**V5HGY8 – Putative alpha crystallins, Ixodes ricinus**

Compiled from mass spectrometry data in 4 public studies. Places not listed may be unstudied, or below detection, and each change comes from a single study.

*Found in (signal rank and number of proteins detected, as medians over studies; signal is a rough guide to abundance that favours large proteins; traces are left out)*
* hemocytes | no. 7 of 220 (1 study)
* midgut | no. 10 of 430 (3 studies, 8 to 26)

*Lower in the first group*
* fully fed vs unfed [midgut of Ixodes ricinus nymphs]: 2-fold (n=3)